== HexCer 18:2;O2/23:0 ==

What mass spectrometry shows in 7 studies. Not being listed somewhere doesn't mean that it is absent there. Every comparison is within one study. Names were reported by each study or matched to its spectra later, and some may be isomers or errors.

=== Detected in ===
blood plasma (Homo sapiens)  2 studies
medulla (Mus musculus)  2 studies
pons (Mus musculus)  2 studies
thalamus (Mus musculus)  2 studies
Angus cells (Canis lupus familiaris)  1 study
CMT27 cells (Canis lupus familiaris)  1 study
feces (Homo sapiens)  1 study
brain (Mesocricetus auratus)  1 study
cerebral cortex (Mus musculus)  1 study
cerebellum (Mus musculus)  1 study
hippocampus (Mus musculus)  1 study
hypothalamus (Mus musculus)  1 study
midbrain (Mus musculus)  1 study
olfactory bulb (Mus musculus)  1 study
basal ganglia (Mus musculus)  1 study

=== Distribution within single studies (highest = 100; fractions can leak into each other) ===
Mus musculus: thalamus 100, hypothalamus 77, medulla 74, midbrain 74, down to olfactory bulb 14

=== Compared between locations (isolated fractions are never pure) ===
cerebellum vs cerebral cortex — brain regions of 92-week-old wild-type C57BL/6N mice — 2.3x lower (n=16)
olfactory bulb vs cerebral cortex — brain regions of 92-week-old wild-type C57BL/6N mice — 4.4x lower (n=15)